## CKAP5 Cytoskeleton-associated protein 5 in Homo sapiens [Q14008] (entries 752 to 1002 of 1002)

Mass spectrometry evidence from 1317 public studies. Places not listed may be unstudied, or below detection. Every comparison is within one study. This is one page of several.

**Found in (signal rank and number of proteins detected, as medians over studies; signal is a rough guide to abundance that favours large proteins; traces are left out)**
HCT-15 cells  #2900 of 5900 (2 studies, 1700 to 4200)
H1975 cells  #2100 of 3000 (1 study)
hepatocyte spheroids  #2300 of 3700 (1 study)
rectal cancer  #2500 of 4000 (1 study)
pancreatic stroma  #2900 of 5300 (1 study)
urinary bladder  #2700 of 4600 (1 study)
interventricular septum  #2900 of 5400 (1 study)
temporal artery  #2700 of 4200 (1 study)
thyroid gland  #2800 of 4100 (2 studies, 2700 to 2800)
tonsil  #3100 of 5000 (1 study)
cultured adipocytes  #3700 of 6000 (1 study)
jejunal enterocytes  #3800 of 6200 (1 study)
choroid plexus organoids  #3900 of 6300 (1 study)
jejunal mucosa  #3900 of 6400 (1 study)

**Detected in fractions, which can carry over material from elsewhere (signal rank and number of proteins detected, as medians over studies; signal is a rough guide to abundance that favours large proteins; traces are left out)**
fibroblasts, organelles (Homo sapiens with Murine respirovirus)  #27 of 6700 (1 study)
fibroblasts, organelles  #31 of 6700 (1 study)
U2OS cells, mitochondria  #26 of 2100 (1 study)
KE-37 cells, centrosomes  #39 of 3000 (1 study)
K562 cells, NP-40-soluble fraction  #67 of 5400 (1 study)
Huh7 cells, nucleus  #76 of 4200 (1 study)
fetal cortex cerebroids, insoluble extracellular matrix fraction  #60 of 2500 (1 study)
Huh7 cells, cytoplasm  #95 of 5700 (1 study)
cerebral cortex, synaptoneurosomes  #140 of 5400 (1 study)
fibroblasts, nucleus  #180 of 6600 (1 study)
fibroblasts, nucleus (Homo sapiens with Murine respirovirus)  #190 of 6600 (1 study)
KBM-7 cells, chromatin  #150 of 3200 (1 study)
iPSC-derived cortical neurons, insoluble fraction  #150 of 3200 (1 study)
HepG2 cells, mitochondria  #110 of 1700 (1 study)
cerebral cortex, sarkosyl-insoluble fraction  #120 of 1800 (1 study)
seminal plasma, extracellular vesicles  #140 of 2200 (1 study)
PNT2 cells, membranes  #170 of 3000 (1 study)
RPE1 cells, chromatin  #210 of 4600 (1 study)
spinal cord, synaptoneurosomes  #240 of 5500 (1 study)
metastatic melanoma tissue, extracellular vesicles  #260 of 6000 (1 study)
PC-3 cells, membranes  #230 of 4600 (1 study)
K562 cells, lysosomal insoluble fraction  #210 of 3600 (1 study)
fibroblasts, cytosol  #280 of 6100 (1 study)
fibroblasts, cytosol (Homo sapiens with Murine respirovirus)  #280 of 5900 (1 study)
plasma cells, cell surface  #220 of 3500 (1 study)
angular gyrus, sarkosyl-insoluble fraction  #340 of 7500 (1 study)
HEK293 cells, soluble fraction  #270 of 4300 (1 study)
HEK293T cells, FUS droplets  #230 of 2400 (1 study)
HBEC34-KT cells, culture medium  #340 of 5000 (1 study)
bone marrow, extracellular vesicles  #150 of 950 (1 study)
U2OS cells, SDS-insoluble fraction  #160 of 1000 (1 study)
HAP1 cells, nucleus  #250 of 2400 (1 study)
SK-BR-3 cells, membranes  #250 of 2500 (1 study)
Caco-2 cells, membranes  #270 of 2600 (1 study)
HEK293 cells, chromatin  #370 of 4500 (1 study)
angular gyrus, Sarkosyl-soluble fraction  #370 of 4000 (1 study)
pancreatic cancer cell lines, nucleus  #320 of 2800 (1 study)
HD-MB03 cells, nucleus  #290 of 2200 (1 study)
Jurkat cells, extracellular vesicles  #420 of 4600 (1 study)
lung cancer cell lines, culture medium  #400 of 4100 (1 study)
HEK293F cells, sucrose cushion pellet  #290 of 2000 (1 study)
HEK293T cells, REEP5-positive ER membrane vesicles  #410 of 3700 (1 study)
MCF7 cells, membrane and organelle fraction  #290 of 1800 (1 study)
pancreatic cancer cell lines, culture medium  #440 of 4100 (1 study)
WI-26 fibroblasts, culture medium  #310 of 2000 (1 study)
MDA-MB-231 cells, sheddome supernatant  #330 of 2100 (1 study)
HEK293T cells, microsomes  #590 of 6400 (1 study)
iPSC-derived cardiac fibroblast matrix, decellularized extracellular matrix  #570 of 5700 (1 study)
glioblastoma cells, mitochondria-associated membranes  #680 of 7500 (1 study)
HCT116 cells, membranes  #380 of 2400 (1 study)
MDA-MB-231 cells, culture medium  #420 of 2800 (2 studies, 330 to 510)
colorectal cancer cell lines, culture medium  #500 of 4100 (1 study)
keratinocytes, integrin adhesion complexes  #300 of 1500 (1 study)
cancer-associated fibroblasts, culture medium  #510 of 4100 (1 study)
HNSCC cell lines, culture medium  #440 of 3000 (1 study)
fetal cortex cerebroids, soluble ECM fraction  #440 of 2800 (1 study)
LAPC-4 cells, extracellular vesicles  #630 of 5600 (1 study)
LS1034 cells, culture medium  #650 of 5700 (1 study)
iPSC-derived astrocytes, extracellular vesicles (Homo sapiens with JC polyomavirus)  #520 of 3600 (1 study)
blood plasma, extracellular vesicles  #360 of 1700 (2 studies, 160 to 560)
HEK293T cells, lysosomes  #470 of 2700 (1 study)
SH-SY5Y cells, mitochondria  #490 of 3000 (1 study)
Ewing sarcoma xenograft tumors, plasma membrane (Homo sapiens with Mus musculus)  #400 of 1800 (1 study)
iPSC-derived astrocytes, culture medium  #520 of 3100 (1 study)
HFFF-TERT fibroblasts, cell surface  #330 of 1200 (1 study)
K562 cells, lysosomes  #570 of 3700 (1 study)
RT4 cells, amyloid fraction  #340 of 1300 (1 study)
HEK293 cells, Sarkosyl-soluble fraction  #550 of 3300 (1 study)
DiFi cells, extracellular nanoparticles  #360 of 1300 (1 study)
A549 cells, early endosomes (Homo sapiens with Influenza A virus)  #860 of 7400 (1 study)
PANC-1 cells, culture medium  #540 of 2800 (1 study)
Expi293F cells, extracellular vesicles  #550 of 2900 (1 study)
HT-1197 cells, amyloid fraction  #400 of 1500 (1 study)
fetal cortex cerebroids, cellular CHAPS-soluble fraction  #540 of 2700 (1 study)
iPSC-derived astrocytes, extracellular vesicles  #620 of 3600 (1 study)
MDA-MB-468 cells, culture medium  #520 of 2400 (1 study)
RPMI 8226 cells, cell surface  #540 of 2600 (2 studies, 360 to 720)
OVCAR-8 cells, cell surface  #390 of 1300 (1 study)
pancreatic cancer cell lines, cell surface  #670 of 3600 (1 study)
KM12L4a cells, culture medium  #590 of 2700 (1 study)
white matter, extracellular vesicles  #670 of 3500 (1 study)
aorta, heparin cation exchange peak  #500 of 1900 (1 study)
MDS-L cells, nucleus  #590 of 2400 (1 study)
kidney organoids, cellular fraction  #770 of 4100 (1 study)
naive pluripotent stem cells, chromatin  #910 of 5600 (1 study)
MIA PaCa-2 cells, culture medium  #620 of 2600 (1 study)
NCCIT cells, membranes  #710 of 3400 (1 study)
HEK293 cells, cytosol  #730 of 3500 (1 study)
A549 cells, late endosomes (Homo sapiens with Influenza A virus)  #1100 of 7200 (1 study)
PANC-1 cells, extracellular vesicles  #640 of 2500 (1 study)
PC-3 cells, extracellular vesicles  #760 of 3600 (1 study)
LNCaP cells, extracellular vesicles  #800 of 3800 (1 study)
MEG-01 cells, secretome  #650 of 2300 (1 study)
HEK293 cells, mitochondria  #780 of 3400 (3 studies, 360 to 1700)
HCT116 cells, nucleus  #700 of 2700 (3 studies, 98 to 750)
HEK293 cells, nucleoplasm  #820 of 3700 (2 studies, 810 to 840)
RPE1 cells, DNA-protein cross-links  #650 of 2200 (1 study)
IMR-90 cells, insoluble fraction  #1200 of 7300 (1 study)
HCT116 cells, cytoplasm  #730 of 2700 (1 study)
glioblastoma cells, culture medium  #680 of 2400 (1 study)
BLaER1 cells, chromatin  #980 of 4800 (1 study)
iPSC-derived motor neurons, synaptosomes  #830 of 3300 (1 study)
foreskin fibroblasts, cytoplasm  #1100 of 5900 (1 study)
AMO-1 cells, cell surface  #760 of 2600 (1 study)
MM.1S cells, cell surface  #800 of 2900 (1 study)
HEK293F cells, cytoplasm  #1200 of 5700 (1 study)
L363 cells, cell surface  #860 of 3000 (1 study)
myoblasts, membranes  #870 of 3000 (1 study)
brain white matter, myelin  #1100 of 4600 (1 study)
BEAS-2B cells, nucleus  #1000 of 3600 (1 study)
rhabdomyosarcoma cells, membranes  #1200 of 4500 (1 study)
retinal pigment epithelium, mitochondria-enriched fraction  #1100 of 4100 (1 study)
cerebral cortex, microvessels  #1400 of 6100 (1 study)
MDA-MB-231 cells, nucleus  #1200 of 4600 (1 study)
engineered vascular tissue, soluble extract  #2100 of 8100 (1 study)

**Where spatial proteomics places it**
mitochondrion (UniProt gives cytoplasm and cytoskeleton)  MRC-5 cells, fibroblasts

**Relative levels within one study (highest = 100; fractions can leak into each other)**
liver sinusoidal endothelial cells 100, hepatic stellate cells 94, Kupffer cells 50, hepatocytes 25
RS4;11 cells 100, KG-1 cells 91, UT-7 cells 91, OCI-AML3 cells 90, down to MM1 cells 34
SK-MEL-1 cells 100, A375 cells 52, G-361 cells 48, SH-4 cells 47, down to SK-MEL-3 cells 42
COR-L24 cells 100, TT cells 69, SU.86.86 cells 64, KYSE-270 cells 43
HFE cells 100, NUGC cells 47, MKN cells 42
fractions of trophectoderm stem cells: whole 100, nanovesicles 70, extracellular vesicles 48
BLM cells 100, NCI-H1975 cells 72, Jurkat cells 66, K562 cells 58, down to NCI-H2030 cells 28
PANC-1 cells 100, MIA PaCa-2 cells 78, Panc 10.05 cells 74, AsPC-1 cells 67, down to HPAC cells 51
GIN31 cells membranes 100, GIN8 cells membranes 68, astrocytes membranes 57, GIN28 cells membranes 47
PANC-1 cells 100, PANC-1 and stellate cell co-culture 80, pancreatic stellate cells 5
PANC-1 cells 100, PANC-1 and stellate cell co-culture 83, pancreatic stellate cells 23
SK-OV-3 cells 100, NIH:OVCAR-3 cells 93, KURAMOCHI cells 83, ES-2 cells 82, down to CaOV3 cells 44
fractions of neural stem cells: nucleus 100, whole 31, cytosol 12
K562 cells 100, MOLM-16 cells 81, NOMO-1 cells 45
fractions of MDA-MB-231 cells: blebbisomes 100, motile vesicles 71, large extracellular vesicles 60, small extracellular vesicles 37

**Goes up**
primary B cells isolated from human peripheral blood and cultured; EBV infection (4 days) vs uninfected: 1.5× (n=3)
primary B cells isolated from human peripheral blood and cultured; EBV infection (7 days) vs uninfected: 1.4× (n=3)
human bone marrow reticulocytes vs human circulating reticulocytes isolated from peripheral blood; bone marrow (immature) reticulocytes vs circulating reticulocytes: 10× (n=4)
surgically resected breast tissue from patients with triple-negative breast cancer; triple-negative breast tumor vs matched adjacent non-tumor tissue: 1.5× (n=9)
human cerebral organoids derived from stem cells; day 70 vs day 0 of differentiation: 1.3× (n=4)
primary chronic lymphocytic leukemia B cells from peripheral blood of patients, cultured ex vivo; 96 h after BCR stimulation vs before stimulation: 1.5× (n=6)
10-week cortical organoids differentiated from human induced pluripotent stem cells vs human induced pluripotent stem cells (UCLiOO017-A-1 line); cortical organoids (IDMA medium) vs undifferentiated iPSCs: 2× (n=3)
human hiPSC-derived Ngn2-induced neurons vs human hiPSCs; Ngn2-induced neurons (18 days) vs hiPSCs: 1.7× (n=2)
small extracellular vesicles from the supernatant of human iPSC-derived astrocytes; JC polyomavirus infection (day 21) vs mock infection: 1.8× (n=4)
small extracellular vesicles from the supernatant of human iPSC-derived astrocytes; JC polyomavirus infection (day 28) vs mock infection: 2× (n=4)
liver tissue from patients with hepatocellular carcinoma; hepatocellular carcinoma tumor vs adjacent non-tumor tissue: 2.9× (n=124)
liver tissue of hepatocellular carcinoma patients; hepatocellular carcinoma tumor vs matched adjacent non-tumor tissue: 1.7× (n=8)
formalin-fixed paraffin-embedded liver tissue from patients with hepatocellular carcinoma; lymphocyte-rich hepatocellular carcinoma vs adjacent normal tissue: 3× (n=13)
immune cell-depleted cell pellets (tumor, hepatocyte and stromal cells) from liver tissue of patients with hepatocellular carcinoma; hepatocellular carcinoma tumor vs adjacent non-tumorous liver: 1.5× (n=29)
membrane proteins from human lung adenocarcinoma cell lines; CL1-5 cell line vs CL1-0 cell line: 1.6× (n=3)
monocyte-derived myeloid cells from healthy human blood donors vs monocytes from healthy human blood donors; M1 macrophages vs monocytes: 2.5× (n=3)
monocyte-derived myeloid cells from healthy human blood donors vs monocytes from healthy human blood donors; M2 macrophages vs monocytes: 2.8× (n=3)
human MDA-MB-231 breast cancer cells vs human MCF-10A breast epithelial cells; MDA-MB-231 triple-negative breast cancer cells vs non-tumorigenic MCF-10A cells: 1.6× (n=9)
human MDA-MB-435 cells; CPYPP (10 µM, 24 h) vs untreated: 1.9× (n=2)
human OE33 oesophageal adenocarcinoma cells; radioresistant OE33R vs parental radiosensitive OE33P: 1.6× (n=4)
human OVCAR3 ovarian cancer cells; wheldone (1 µM, 24 h) vs DMSO: 1.9× (n=3)
formalin-fixed paraffin-embedded pancreas tissue from people; acinar cell carcinoma vs normal: 2.8× (n=9)
formalin-fixed paraffin-embedded pancreas tissue from people; pancreatoblastoma vs normal: 2.8× (n=9)
formalin-fixed paraffin-embedded pancreas tissue from people; pancreatic ductal adenocarcinoma vs normal: 2.3× (n=9)
human SH-SY5Y neuroblastoma cells; retinoic acid in 10% FBS for 6 days vs undifferentiated: 1.9× (n=3)
human SH-SY5Y neuroblastoma cells; retinoic acid then retinoic acid plus TPA in 10% FBS for 6 days vs undifferentiated: 1.7× (n=3)
human SH-SY5Y neuroblastoma cells; retinoic acid in 3% FBS for 6 days vs undifferentiated: 2.3× (n=3)
chromatin fraction of human U2OS cells; H2O2 (60 min) vs untreated: 1.8× (n=4)
culture supernatant of human U937 cells; TNF plus Smac mimetic plus IDN-6556 (7 h) vs untreated: 2.4× (n=4)

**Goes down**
human A549-ACE2 cells; tubercidin vs DMSO, SARS-CoV infected: 1.6× (n=4)
human A549-ACE2 cells; tubercidin vs DMSO, SARS-CoV-2 infected: 1.6× (n=4)
conditioned medium of human DiFi colorectal cancer cells; 3D bioreactor vs 2D plate culture, supermeres: quantified only in Supermere 2D (n=3)
embryoid bodies differentiated from human HS980 embryonic stem cells vs human HS980 embryonic stem cells; embryoid body differentiation vs undifferentiated stem cells: 1.3× (n=3)
human HAP1 cells; IFNα2a vs untreated, in USP18 knockout: 1.6× (n=3)
human HCT116 cells; indisulam (24 h) vs DMSO: 1.6× (n=6)
human HEK293T cells; cysteine-free medium vs complete medium (24 h): 2.1× (n=4)
lysosomes purified from human HEK293T cells; LYSET knockout vs wild type: 1.7× (n=3)
human induced pluripotent stem cells undergoing hepatogenic differentiation; day 12 of hepatogenic differentiation vs day 0 undifferentiated: 2× (n=4)
human induced pluripotent stem cells undergoing hepatogenic differentiation; day 12 of HC3X differentiation vs day 0 undifferentiated: 3× (n=4)
human induced pluripotent stem cells undergoing hepatogenic differentiation; day 20 of HC3X differentiation vs day 0 undifferentiated: 3.9× (n=4)
human HL-60 cells; ATRA (10 µM, 72 h) vs no ATRA, wild type: quantified only in WT 72 h (n=2)
human hTERT RPE-1 retinal pigment epithelial cells; ionizing radiation-induced senescence vs proliferating cells: 1.7× (n=4)
human imBMEP-A immortalized bone marrow erythroid progenitor cells; day 7 vs day 0 of differentiation: 8.2× (n=8)
H9 human embryonic stem cells differentiating into induced neurons by NGN2 induction; day 2 vs day 0 of neuronal differentiation: 1.7× (n=2)
H9 human embryonic stem cells differentiating into induced neurons by NGN2 induction; day 4 vs day 0 of neuronal differentiation: 1.6× (n=2)
H9 human embryonic stem cells differentiating into induced neurons by NGN2 induction; day 8 vs day 0 of neuronal differentiation: 2.4× (n=2)
H9 human embryonic stem cells differentiating into induced neurons by NGN2 induction; day 10 vs day 0 of neuronal differentiation: 1.8× (n=2)
H9 human embryonic stem cells differentiating into induced neurons by NGN2 induction; day 12 vs day 0 of neuronal differentiation: 1.3× (n=2)
human Ff-I01 iPSCs differentiated into hepatocyte-like cells in 2D culture; day 7 of differentiation vs day 0 iPSCs: 1.9× (n=3)
human Ff-I01 iPSCs differentiated into hepatocyte-like cells in 2D culture; day 9 of differentiation vs day 0 iPSCs: 1.3× (n=3)
human Ff-I01 iPSCs differentiated into hepatocyte-like cells in 2D culture; day 11 of differentiation vs day 0 iPSCs: 1.3× (n=3)
human Ff-I01 iPSCs differentiated into hepatocyte-like cells in 2D culture; day 13 of differentiation vs day 0 iPSCs: 1.7× (n=3); this study has 2 more such comparisons
human jejunal enteroids derived from adult stem cells; apical-out suspension culture vs Matrigel culture, both in differentiation medium for 6 days: 2.4× (n=4)
human K562 cells with SNORD127 gene inactivated; PMA vs untreated, in SNORD127-inactivated cells: 1.6× (n=3)
human K562 cells with SNORD91A gene inactivated; PMA vs untreated, in SNORD91A-inactivated cells: 1.7× (n=4)
immortalized human KM155C25 skeletal muscle satellite cells; differentiation day 1 (24 h) vs proliferating myoblasts (day -1): 1.3× (n=3)
immortalized human KM155C25 skeletal muscle satellite cells; differentiation day 2 (48 h) vs proliferating myoblasts (day -1): 1.3× (n=3)
immortalized human KM155C25 skeletal muscle satellite cells; differentiation day 3 (72 h) vs proliferating myoblasts (day -1): 1.3× (n=3)
immortalized human KM155C25 skeletal muscle satellite cells; differentiation day 4 (96 h) vs proliferating myoblasts (day -1): 1.3× (n=3)
human MDA-MB-231 breast cancer cells; palbociclib (7 days) vs DMSO, in serum-containing medium: 1.5× (n=2)
WHO grade I meningioma tumour tissue from patients; formalin-fixed paraffin-embedded vs fresh frozen preservation: 1.6× (n=8)
extracellular vesicles secreted by human MOLM-14 acute myeloid leukemia cells; 100 nM crenolanib vs DMSO control: 1.4× (n=3)
pancreatic cells differentiated in vitro from human embryonic stem cell line HUES8; day 59 duct-like organoids vs day 13 pancreatic progenitors: 1.3× (n=3)
human PaTu-8988T pancreatic cancer cells; 5 uM brequinar (24 h) vs DMSO: 1.3× (n=3)
human prostate cancer cells; PDIA1 knockdown vs scrambled control: 2× (n=5)
human SH-SY5Y neuroblastoma cells; differentiation for 10 days vs undifferentiated, wild type: 1.7× (n=3)
patient-derived SU-DIPGXIII diffuse midline glioma cells; FB23-2 (8 µM, 24 h) vs DMSO: 1.6× (n=3)
human SW620 colorectal cancer cells; oxaliplatin vs untreated, both with OGT knockdown: 1.7× (n=3)
serum-free conditioned medium from PMA-differentiated human THP-1 macrophages; M1 polarisation (IFN-γ and LPS) vs unpolarised M0: quantified only in M0 (n=3)

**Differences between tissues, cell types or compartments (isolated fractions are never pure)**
Homo sapiens CD4+ T cells; nucleus vs cytosol, resting cells: 2× higher (n=3)
cortical brain tissue of healthy adult humans; isolated cerebral vessels vs bulk cortical tissue: 4.5× lower (n=4)
Homo sapiens cultured cells; nucleus vs cytoplasm in mock-infected cells: 2.5× lower (n=4)
conditioned medium of human DiFi colorectal cancer cells; supermeres vs extracellular vesicle pellet, 2D culture: 5.4× higher (n=3)
Homo sapiens; embryonic stem cells vs foreskin fibroblasts: 1.5× higher (n=3)
Homo sapiens foreskin fibroblasts; nuclear vs cytoplasmic fraction, mock-infected: 1.8× lower (n=3)
Homo sapiens; HCT116 vs HCT15 cells, both with BSA vehicle: 1.6× higher (n=6)
Homo sapiens HEK293F cells; nuclear fraction vs cytoplasmic fraction: 1.8× lower (n=4)
human HEK293T cells expressing cleavable epitope-tagged REEP5; microsomes vs cell lysate: 1.6× lower (n=3)
human HEK293T cells expressing cleavable epitope-tagged SEC61b; microsomes vs cell lysate: 1.6× lower (n=3)
Homo sapiens; hepatic stellate cells vs hepatocytes: 4× higher (n=3)
Homo sapiens; Huh-7 Lunet hepatoma cells vs HEK293 cells: 1.7× lower (n=4)
Homo sapiens iPSC-derived cortical neurons; neurites vs somata, wild-type ZNF804A: 2.1× higher (n=5)
Homo sapiens; KURAMOCHI vs CAOV3 cells: 1.9× higher (n=6)
Homo sapiens; liver sinusoidal endothelial cells vs hepatocytes: 4× higher (n=3)
extracellular vesicles from human MDA-MB-231 breast cancer cells; MoVes vs small EVs: 2× higher (n=3)
human neural stem cells; nucleus vs whole cell input: 3× higher (n=4)
human neural stem cells; nucleus vs cytosol: 7.1× higher (n=4)
Homo sapiens; PC3 vs 22RV1 cells, both vehicle controls in full medium: 2.3× higher (n=2)
human SW480 colorectal cancer cells; large extracellular vesicles vs cell lysate: 3.5× lower (n=3)
human SW620 colorectal cancer cells; small extracellular vesicles vs cell lysate: 6.4× lower (n=3)
human SW620 colorectal cancer cells; large extracellular vesicles vs cell lysate: 3.4× lower (n=3)
Homo sapiens trophectoderm stem cells; extracellular vesicles vs whole cell lysate: 2× lower (n=6)

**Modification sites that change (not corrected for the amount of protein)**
S1149 phosphorylation (Q14008): human BL-2 Burkitt lymphoma cells; 30 min anti-IgM stimulation vs unstimulated, both with DMSO solvent: 2× higher (n=2)
S1469 phosphorylation (Q14008): human cardiac myocytes (HCM) in culture; 10% serum (10 min) vs untreated: 19× lower (n=4)
S1861 phosphorylation (Q14008): washed blood platelets from healthy adult volunteers; CRP-XL (10 µg/ml, 5 min) vs resting: 2.8× higher (n=5)
S1861 phosphorylation (Q14008): human HaCaT cells; 10% serum (10 min) vs untreated: 31× higher (n=4)
S1861 phosphorylation (Q14008): human hepatocellular carcinoma cells, phosphopeptide-enriched; glucagon vs vehicle: quantified only in glucagon (n=4)
S1861 phosphorylation (Q14008): human MIA PaCa-2 cells; 10% serum (10 min) vs untreated: 6× higher (n=4)
S1861 phosphorylation (Q14008): human ML-1 cells; 10% serum (10 min) vs untreated: 3× higher (n=4)
S1861 phosphorylation (Q14008): human retinal pigment epithelial cells; USP7 inhibitor (2 h) vs untreated: 1.9× higher (n=3)
S1861 phosphorylation (Q14008): human SU-DHL-4 cells; additional 10% serum (10 min) vs untreated: 2.8× higher (n=4)
T569 phosphorylation (Q14008): human D425 medulloblastoma cells; Prostetin (250 nM, 1 h) vs DMSO, both stimulated with bFGF: 2.8× lower (n=3)
T569 phosphorylation (Q14008): human retinal pigment epithelial cells; USP7 inhibitor (4 h) vs untreated: 1.5× lower (n=2)
T569 phosphorylation (Q14008): human retinal pigment epithelial cells; okadaic acid vs untreated: 5.1× higher (n=3)
T569 phosphorylation (Q14008): human pluripotent stem cells differentiating into cerebral organoids; 8 days vs 0 min of differentiation: 1.5× higher (n=4)
Y1860 phosphorylation (Q14008): washed blood platelets from healthy adult volunteers; CRP-XL (10 µg/ml, 5 min) vs resting: 2.5× higher (n=5)